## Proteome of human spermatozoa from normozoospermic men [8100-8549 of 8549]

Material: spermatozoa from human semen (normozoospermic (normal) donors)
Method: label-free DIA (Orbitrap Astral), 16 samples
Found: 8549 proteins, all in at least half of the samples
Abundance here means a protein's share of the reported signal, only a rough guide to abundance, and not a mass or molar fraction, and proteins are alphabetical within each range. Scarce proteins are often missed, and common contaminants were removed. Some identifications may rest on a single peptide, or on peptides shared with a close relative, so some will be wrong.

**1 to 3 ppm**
symbol	name
ABT1	Activator of basal transcription 1
ADAM8	Disintegrin and metalloproteinase domain-containing protein 8
ADCY8	Adenylate cyclase type 8
ADSS1	Adenylosuccinate synthetase isozyme 1
AGMAT	Guanidino acid hydrolase, mitochondrial
AKAP17A	A-kinase anchor protein 17A
AKR1C1	Aldo-keto reductase family 1 member C1
ALDH3A1	Aldehyde dehydrogenase, dimeric NADP-preferring
ALKBH5	RNA demethylase ALKBH5
AMIGO2	Amphoterin-induced protein 2
APBB1IP	Amyloid beta A4 precursor protein-binding family B member 1-interacting protein
APPBP2	Amyloid protein-binding protein 2
AQP3	Aquaporin-3
ARL6IP4	ADP-ribosylation factor-like protein 6-interacting protein 4
ARMCX1	Armadillo repeat-containing X-linked protein 1
ATF7IP	Activating transcription factor 7-interacting protein 1
ATP10A	Phospholipid-transporting ATPase VA
ATP13A2	Polyamine-transporting ATPase 13A2
ATP6V1C2	V-type proton ATPase subunit C 2
B3GNT2	N-acetyllactosaminide beta-1,3-N-acetylglucosaminyltransferase 2
BARGIN	Bargin
BMP2K	BMP-2-inducible protein kinase
BMX	Cytoplasmic tyrosine-protein kinase BMX
BNIPL	Bcl-2/adenovirus E1B 19 kDa-interacting protein 2-like protein
BRD2	Bromodomain-containing protein 2
C1QC	Complement C1q subcomponent subunit C
C4B	Complement C4-B
CA1	Carbonic anhydrase 1
CAMSAP1	Calmodulin-regulated spectrin-associated protein 1
CAP2	Adenylyl cyclase-associated protein 2
CASK	Peripheral plasma membrane protein CASK
CBLL1	E3 ubiquitin-protein ligase Hakai
CC2D2B	Protein CC2D2B
CD180	CD180 antigen
CD99	CD99 antigen
CDC14A	Dual specificity protein phosphatase CDC14A
CDC73	Parafibromin
CDK5RAP2	CDK5 regulatory subunit-associated protein 2
CDKL5	Cyclin-dependent kinase-like 5
CDKN2D	Cyclin-dependent kinase 4 inhibitor D
CEMIP	Cell migration-inducing and hyaluronan-binding protein
CEP152	Centrosomal protein of 152 kDa
CFH	Complement factor H
CHD6	Chromodomain-helicase-DNA-binding protein 6
CHD8	Chromodomain-helicase-DNA-binding protein 8
CHN2	Beta-chimaerin
CIZ1	Cip1-interacting zinc finger protein
CLCA4	Calcium-activated chloride channel regulator 4
CMTM6	CKLF-like MARVEL transmembrane domain-containing protein 6
COQ3	Ubiquinone biosynthesis O-methyltransferase, mitochondrial
CPXM2	Inactive carboxypeptidase-like protein X2
CR1	Complement receptor type 1
CRCT1	Cysteine-rich C-terminal protein 1
CTSO	Cathepsin O
CTSW	Cathepsin W
CTXN1	Cortexin-1
CUEDC2	CUE domain-containing protein 2
CXCL13	C-X-C motif chemokine 13
CXCL17	C-X-C motif chemokine 17
CXorf49	Uncharacterized protein CXorf49
CYP2S1	Cytochrome P450 2S1
CYP3A5	Cytochrome P450 3A5
DDX50	ATP-dependent RNA helicase DDX50
DHX16	Pre-mRNA-splicing factor ATP-dependent RNA helicase DHX16
DIXDC1	Dixin
DLGAP1	Disks large-associated protein 1
DRAP1	Dr1-associated corepressor
DTX3	Probable E3 ubiquitin-protein ligase DTX3
DYNC1I1	Cytoplasmic dynein 1 intermediate chain 1
ECSIT	Evolutionarily conserved signaling intermediate in Toll pathway, mitochondrial
EFCC1	EF-hand and coiled-coil domain-containing protein 1
EIF4B	Eukaryotic translation initiation factor 4B
ENG	Endoglin
ENPP2	Autotaxin
ERCC3	General transcription and DNA repair factor IIH helicase/translocase subunit XPB
ESPL1	Separin
EVI2B	Protein EVI2B
EXOSC10	Exosome complex component 10
F10	Coagulation factor X
F3	Tissue factor
FAAP100	Fanconi anemia core complex-associated protein 100
FAM117A	Protein FAM117A
FAM117B	Protein FAM117B
FAM149B1	Primary cilium assembly protein FAM149B1
FAM53C	Protein FAM53C
FCGR1A	High affinity immunoglobulin gamma Fc receptor I
FLVCR2	Choline/ethanolamine transporter FLVCR2
FRMD6	FERM domain-containing protein 6
FSTL3	Follistatin-related protein 3
FTSJ3	pre-rRNA 2'-O-ribose RNA methyltransferase FTSJ3
FUBP1	Far upstream element-binding protein 1
FZR1	Fizzy-related protein homolog
GABRG1	Gamma-aminobutyric acid receptor subunit gamma-1
GAREM1	GRB2-associated and regulator of MAPK protein 1
GBP1	Guanylate-binding protein 1
GBP3	Guanylate-binding protein 3
GBP5	Guanylate-binding protein 5
GIMAP4	GTPase IMAP family member 4
GOLIM4	Golgi integral membrane protein 4
GRAMD1B	Protein Aster-B
GRB7	Growth factor receptor-bound protein 7
GREM1	Gremlin-1
GRK4	G protein-coupled receptor kinase 4
GTDC1	tRNA-queuosine alpha-mannosyltransferase
GTF2A1L	TFIIA-alpha and beta-like factor
GYG2	Glycogenin-2
HAL	Histidine ammonia-lyase
HAUS5	HAUS augmin-like complex subunit 5
HAUS7	HAUS augmin-like complex subunit 7
HCAR2	Hydroxycarboxylic acid receptor 2
HCLS1	Hematopoietic lineage cell-specific protein
HDAC3	Histone deacetylase 3
HECA	Headcase protein homolog
HELZ	Probable helicase with zinc finger domain
HLA-DQA1	HLA class II histocompatibility antigen, DQ alpha 1 chain
HMGN2	Non-histone chromosomal protein HMG-17
IGHV3-23/IGHV3-30/IGHV3-30-5	Immunoglobulin heavy variable 3-23
IGKV2-28/IGKV2D-29/IGKV2D-30/…	Immunoglobulin kappa variable 2-28
IL1RL1	Interleukin-1 receptor-like 1
INPP5J	Phosphatidylinositol 4,5-bisphosphate 5-phosphatase A
INTU	Protein inturned
JAM3	Junctional adhesion molecule C
KCNK1	Potassium channel subfamily K member 1
KDELR3	ER lumen protein-retaining receptor 3
KDM3A	Lysine-specific demethylase 3A
KDM4B	Lysine-specific demethylase 4B
KDM5B	Lysine-specific demethylase 5B
KIAA1549	UPF0606 protein KIAA1549
KLHL42	Kelch-like protein 42
KLK14	Kallikrein-14
KREMEN1	Kremen protein 1
KRTCAP3	Keratinocyte-associated protein 3
KSR1	Kinase suppressor of Ras 1
LARGE1	Xylosyl- and glucuronyltransferase LARGE1
LGALS4	Galectin-4
LIN28B	Protein lin-28 homolog B
LONRF1	LON peptidase N-terminal domain and RING finger protein 1
LRATD1	Protein LRATD1
LRRK2	Leucine-rich repeat serine/threonine-protein kinase 2
LYPD2	Ly6/PLAUR domain-containing protein 2
LYRM2	LYR motif-containing protein 2
MAGEC2	Melanoma-associated antigen C2
MARF1	Meiosis regulator and mRNA stability factor 1
MAU2	MAU2 chromatid cohesion factor homolog
MED30	Mediator of RNA polymerase II transcription subunit 30
MGAT4D	Alpha-1,3-mannosyl-glycoprotein 4-beta-N-acetylglucosaminyltransferase-like protein MGAT4D
MGLL	Monoglyceride lipase
MIER1	Mesoderm induction early response protein 1
MKNK1	MAP kinase-interacting serine/threonine-protein kinase 1
MLKL	Mixed lineage kinase domain-like protein
MLLT10	Protein AF-10
MMACHC	Cyanocobalamin reductase / alkylcobalamin dealkylase
MMP15	Matrix metalloproteinase-15
MOCOS	Molybdenum cofactor sulfurase
MOK	MAPK/MAK/MRK overlapping kinase
MPZL1	Myelin protein zero-like protein 1
MTX3	Metaxin-3
MUC4	Mucin-4
N4BP2	NEDD4-binding protein 2
NBN	Nibrin
NDUFV3	NADH dehydrogenase [ubiquinone] flavoprotein 3, mitochondrial
NFATC1	Nuclear factor of activated T-cells, cytoplasmic 1
NHEJ1	Non-homologous end-joining factor 1
NOSTRIN	Nostrin
NR2C2	Nuclear receptor subfamily 2 group C member 2
NRIP3	Nuclear receptor-interacting protein 3
NUDT13	NAD(P)H pyrophosphatase NUDT13, mitochondrial
NUDT7	Peroxisomal coenzyme A diphosphatase NUDT7
NYNRIN	Protein NYNRIN
OAZ2	Ornithine decarboxylase antizyme 2
OGFRL1	Opioid growth factor receptor-like protein 1
ORAI1	Calcium release-activated calcium channel protein 1
OTUD1	OTU domain-containing protein 1
P3H3	Prolyl 3-hydroxylase 3
PAF1	RNA polymerase II-associated factor 1 homolog
PAPOLB	Poly(A) polymerase beta
PBRM1	Protein polybromo-1
PCIF1	mRNA (2'-O-methyladenosine-N(6)-)-methyltransferase
PCSK9	Proprotein convertase subtilisin/kexin type 9
PDGFD	Platelet-derived growth factor D
PDK2	[Pyruvate dehydrogenase (acetyl-transferring)] kinase isozyme 2, mitochondrial
PEX26	Peroxisome assembly protein 26
PKD2	Polycystin-2
PLK1	Serine/threonine-protein kinase PLK1
PLLP	Plasmolipin
PLRG1	Pleiotropic regulator 1
POGLUT3	Protein O-glucosyltransferase 3
POLR1B	DNA-directed RNA polymerase I subunit RPA2
POLR2I	DNA-directed RNA polymerase II subunit RPB9
POLR3A	DNA-directed RNA polymerase III subunit RPC1
POTEB3/POTEC	POTE ankyrin domain family member B3
PPHLN1	Periphilin-1
PPP4R2	Serine/threonine-protein phosphatase 4 regulatory subunit 2
PRORP	Mitochondrial ribonuclease P catalytic subunit
PRPF38B	Pre-mRNA-splicing factor 38B
PRR22	Proline-rich protein 22
PSMB10	Proteasome subunit beta type-10
PSTPIP2	Proline-serine-threonine phosphatase-interacting protein 2
PTPN2	Tyrosine-protein phosphatase non-receptor type 2
PTPRG	Receptor-type tyrosine-protein phosphatase gamma
PTX3	Pentraxin-related protein PTX3
RAD17	Cell cycle checkpoint protein RAD17
RAD51C	DNA repair protein RAD51 homolog 3
RASSF6	Ras association domain-containing protein 6
RBL2	Retinoblastoma-like protein 2
RBM12	RNA-binding protein 12
RBM27	RNA-binding protein 27
RBM45	RNA-binding protein 45
RBMY1A1/RBMY1C	RNA-binding motif protein, Y chromosome, family 1 member A1
RCC2	Protein RCC2
REC8	Meiotic recombination protein REC8 homolog
RHOBTB3	Rho-related BTB domain-containing protein 3
RILPL2	RILP-like protein 2
RMDN2	Regulator of microtubule dynamics protein 2
RNASE7	Ribonuclease 7
RNASEH2A	Ribonuclease H2 subunit A
RNF19A	E3 ubiquitin-protein ligase RNF19A
RSL1D1	Ribosomal L1 domain-containing protein 1
SAYSD1	SAYSvFN domain-containing protein 1
SDAD1	Protein SDA1 homolog
SDHAF2	Succinate dehydrogenase assembly factor 2, mitochondrial
SERPINB13	Serpin B13
SEZ6L2	Seizure 6-like protein 2
SHANK2	SH3 and multiple ankyrin repeat domains protein 2
SHROOM3	Protein Shroom3
SLC12A7	Solute carrier family 12 member 7
SLC2A13	Proton myo-inositol cotransporter
SLC2A4	Solute carrier family 2, facilitated glucose transporter member 4
SLC39A6	Zinc transporter ZIP6
SLC7A1	High affinity cationic amino acid transporter 1
SMUG1	Single-strand selective monofunctional uracil DNA glycosylase
SNRPB2	U2 small nuclear ribonucleoprotein B''
SPANXN4	Sperm protein associated with the nucleus on the X chromosome N4
SPECC1	Cytospin-B
SPRING1	SREBP regulating gene protein
SRPX2	Sushi repeat-containing protein SRPX2
SRRM1	Serine/arginine repetitive matrix protein 1
SRRM2	Serine/arginine repetitive matrix protein 2
SRSF10	Serine/arginine-rich splicing factor 10
ST8SIA3	Alpha-N-acetylneuraminate alpha-2,8-sialyltransferase ST8SIA3
STOML1	Stomatin-like protein 1
STX11	Syntaxin-11
SVIL	Supervillin
SYP	Synaptophysin
TAF6	Transcription initiation factor TFIID subunit 6
TBC1D22B	TBC1 domain family member 22B
TDRD1	Tudor domain-containing protein 1
TEC	Tyrosine-protein kinase Tec
TENM1	Teneurin-1
TEX28	Testis-specific protein TEX28
TFB2M	Dimethyladenosine transferase 2, mitochondrial
TGFBI	Transforming growth factor-beta-induced protein ig-h3
THAP5	THAP domain-containing protein 5
THOC5	THO complex subunit 5
TLK2	Serine/threonine-protein kinase tousled-like 2
TMEM127	Transmembrane protein 127
TMEM161A	Transmembrane protein 161A
TMEM184A	Transmembrane protein 184A
TMEM184B	Transmembrane protein 184B
TMEM19	Transmembrane protein 19
TMEM243	Transmembrane protein 243
TMEM267	Transmembrane protein 267
TMPRSS11D	Transmembrane protease serine 11D
TNFAIP8L2	Tumor necrosis factor alpha-induced protein 8-like protein 2
TP53BP2	Apoptosis-stimulating of p53 protein 2
TRIM29	Tripartite motif-containing protein 29
TRMT61A	tRNA (adenine(58)-N(1))-methyltransferase catalytic subunit TRMT61A
TYROBP	TYRO protein tyrosine kinase-binding protein
UBTF	Nucleolar transcription factor 1
ULBP3	UL16-binding protein 3
UNC119	Protein unc-119 homolog A
UTP15	U3 small nucleolar RNA-associated protein 15 homolog
VCAN	Versican core protein
VEZT	Vezatin
VIRMA	Protein virilizer homolog
VPS13B	Intermembrane lipid transfer protein VPS13B
VSIR	V-type immunoglobulin domain-containing suppressor of T-cell activation
WDR17	WD repeat-containing protein 17
WDR33	pre-mRNA 3' end processing protein WDR33
WDR36	WD repeat-containing protein 36
WDR75	WD repeat-containing protein 75
WDR90	WD repeat-containing protein 90
ZDHHC4	Palmitoyltransferase ZDHHC4
ZDHHC6	Palmitoyltransferase ZDHHC6
ZFYVE27	Protrudin
ZFYVE9	Zinc finger FYVE domain-containing protein 9
ZGPAT	Zinc finger CCCH-type with G patch domain-containing protein
ZNF285	Zinc finger protein 285
ZNF318	Zinc finger protein 318

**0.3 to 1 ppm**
gene	protein name
ABL2	Tyrosine-protein kinase ABL2
ACTMAP	Actin maturation protease
ACTR8	Actin-related protein 8
ADARB2	Double-stranded RNA-specific editase B2
ADGRE3	Adhesion G protein-coupled receptor E3
AHI1	Jouberin
AR	Androgen receptor
ARID3A	AT-rich interactive domain-containing protein 3A
ASTN2	Astrotactin-2
ATG14	Beclin 1-associated autophagy-related key regulator
BICD1	Protein bicaudal D homolog 1
BICDL2	BICD family-like cargo adapter 2
BNC1	Zinc finger protein basonuclin-1
BTK	Tyrosine-protein kinase BTK
C19orf47	Uncharacterized protein C19orf47
C4BPA	C4b-binding protein alpha chain
CAAP1	Caspase activity and apoptosis inhibitor 1
CARNMT1	Carnosine N-methyltransferase
CCNB1	G2/mitotic-specific cyclin-B1
CCP110	Centriolar coiled-coil protein of 110 kDa
CD48	CD48 antigen
CDCP1	CUB domain-containing protein 1
CPEB4	Cytoplasmic polyadenylation element-binding protein 4
CRACD	Capping protein-inhibiting regulator of actin dynamics
CTAG1A	Cancer/testis antigen 1
DNAAF9	Dynein axonemal assembly factor 9
ECM2	Extracellular matrix protein 2
EED	Polycomb protein EED
ELL	RNA polymerase II elongation factor ELL
ENO3	Beta-enolase
EPB41L4B	Band 4.1-like protein 4B
EPN2	Epsin-2
F5	Coagulation factor V
FAM149A	Protein FAM149A
FAM151B	Protein FAM151B
FAM210B	Protein FAM210B, mitochondrial
FAM83G	Protein FAM83G
FGD3	FYVE, RhoGEF and PH domain-containing protein 3
FSIP1	Fibrous sheath-interacting protein 1
GPATCH11	G patch domain-containing protein 11
GSDME	Gasdermin-E
GTF2F1	General transcription factor IIF subunit 1
GTF2H4	General transcription factor IIH subunit 4
H3-3A	Histone H3.3
HACD4	Very-long-chain (3R)-3-hydroxyacyl-CoA dehydratase 4
HLA-F	HLA class I histocompatibility antigen, alpha chain F
HMCES	Abasic site processing protein HMCES
HPF1	Histone PARylation factor 1
IGFBP7	Insulin-like growth factor-binding protein 7
IGHM	Immunoglobulin heavy constant mu
INTS13	Integrator complex subunit 13
INTS15	Integrator complex subunit 15
INTS4	Integrator complex subunit 4
ISM2	Isthmin-2
KCNJ5	G protein-activated inward rectifier potassium channel 4
KCTD5	BTB/POZ domain-containing protein KCTD5
KDF1	Keratinocyte differentiation factor 1
KDM8	Bifunctional peptidase and arginyl-hydroxylase JMJD5
KIAA0930	Uncharacterized protein KIAA0930
KIF15	Kinesin-like protein KIF15
KLHL18	Kelch-like protein 18
LECT2	Leukocyte cell-derived chemotaxin-2
LRFN5	Leucine-rich repeat and fibronectin type-III domain-containing protein 5
LUZP4	Leucine zipper protein 4
MAB21L4	Protein mab-21-like 4
MCOLN1	Mucolipin-1
MED12	Mediator of RNA polymerase II transcription subunit 12
METTL1	tRNA (guanine-N(7)-)-methyltransferase
MID1IP1	Mid1-interacting protein 1
MID2	Probable E3 ubiquitin-protein ligase MID2
MRPL43	Large ribosomal subunit protein mL43
MTMR4	Phosphatidylinositol-3,5-bisphosphate 3-phosphatase MTMR4
MYH7B	Myosin-7B
NABP1	SOSS complex subunit B2
NDP	Norrin
NFAT5	Nuclear factor of activated T-cells 5
NHERF2	Na(+)/H(+) exchange regulatory cofactor NHE-RF2
NOP9	Nucleolar protein 9
NOTCH2	Neurogenic locus notch homolog protein 2
NPM3	Nucleoplasmin-3
NR2F6	Nuclear receptor subfamily 2 group F member 6
PAPLN	Papilin
PARD3B	Partitioning defective 3 homolog B
PDE3B	cGMP-inhibited 3',5'-cyclic phosphodiesterase 3B
PECAM1	Platelet endothelial cell adhesion molecule
PIAS4	E3 SUMO-protein ligase PIAS4
PLCL2	Inactive phospholipase C-like protein 2
PLEKHA6	Pleckstrin homology domain-containing family A member 6
POM121C/POM121	Nuclear envelope pore membrane protein POM 121C
PPP1R13B	Apoptosis-stimulating of p53 protein 1
PPP1R3B	Protein phosphatase 1 regulatory subunit 3B
PRIM2	DNA primase large subunit
PRMT7	Protein arginine N-methyltransferase 7
R3HDM1	R3H domain-containing protein 1
RAB44	Ras-related protein Rab-44
RASAL3	RAS protein activator like-3
RASSF8	Ras association domain-containing protein 8
RGS14	Regulator of G-protein signaling 14
RGS19	Regulator of G-protein signaling 19
RILP	Rab-interacting lysosomal protein
RNF10	E3 ubiquitin-protein ligase RNF10
RNF115	E3 ubiquitin-protein ligase RNF115
RNF34	E3 ubiquitin-protein ligase RNF34
RSF1	Remodeling and spacing factor 1
SACS	Sacsin
SCAPER	S phase cyclin A-associated protein in the endoplasmic reticulum
SDCCAG8	Serologically defined colon cancer antigen 8
SFRP4	Secreted frizzled-related protein 4
SGSM2	Small G protein signaling modulator 2
SIGLEC9	Sialic acid-binding Ig-like lectin 9
SLC2A9	Solute carrier family 2, facilitated glucose transporter member 9
SLC35G2	Solute carrier family 35 member G2
SMARCD1	SWI/SNF-related matrix-associated actin-dependent regulator of chromatin subfamily D member 1
SMC1A	Structural maintenance of chromosomes protein 1A
SRGN	Serglycin
SUZ12	Polycomb protein SUZ12
TAF10	Transcription initiation factor TFIID subunit 10
TERF1	Telomeric repeat-binding factor 1
TERF2	Telomeric repeat-binding factor 2
TIRAP	Toll/interleukin-1 receptor domain-containing adapter protein
TLE3	Transducin-like enhancer protein 3
TMCO6	Transmembrane and coiled-coil domain-containing protein 6
TMEM18	Transmembrane protein 18
TMEM184C	Transmembrane protein 184C
TMEM201	Transmembrane protein 201
TMEM40	Transmembrane protein 40
TMPRSS6	Transmembrane protease serine 6
TNFRSF10C	Tumor necrosis factor receptor superfamily member 10C
TOE1	Target of EGR1 protein 1
TPRG1	Tumor protein p63-regulated gene 1 protein
TRIM14	Tripartite motif-containing protein 14
TRIM33	E3 ubiquitin-protein ligase TRIM33
TRIM37	E3 ubiquitin-protein ligase TRIM37
TRMT1	tRNA (guanine(26)-N(2))-dimethyltransferase
TRMT44	Probable tRNA (uracil-O(2)-)-methyltransferase
TRPV2	Transient receptor potential cation channel subfamily V member 2
TSPAN7	Tetraspanin-7
TTC3	E3 ubiquitin-protein ligase TTC3
TTK	Dual specificity protein kinase TTK
TTLL13	Tubulin polyglutamylase TTLL13
TXLNG	Gamma-taxilin
UBA52	Ubiquitin-ribosomal protein eL40 fusion protein
USP20	Ubiquitin carboxyl-terminal hydrolase 20
USP35	Ubiquitin carboxyl-terminal hydrolase 35
VNN1	Pantetheinase
VTCN1	V-set domain-containing T-cell activation inhibitor 1
WDHD1	WD repeat and HMG-box DNA-binding protein 1
WDR12	Ribosome biogenesis protein WDR12
WTAP	Pre-mRNA-splicing regulator WTAP
XPR1	Solute carrier family 53 member 1
XXYLT1	Xyloside xylosyltransferase 1
YDJC	Carbohydrate deacetylase
ZBBX	Zinc finger B-box domain-containing protein 1
ZFP91	E3 ubiquitin-protein ligase ZFP91
ZNF705EP	Putative zinc finger protein 705EP

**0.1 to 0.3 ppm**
gene	description
ABLIM1	Actin-binding LIM protein 1
HMCN1	Hemicentin-1
PGAP4	GPI-N-acetylgalactosamine transferase PGAP4
R3HCC1L	Coiled-coil domain-containing protein R3HCC1L
RCC1L	RCC1-like G exchanging factor-like protein
RFC1	Replication factor C subunit 1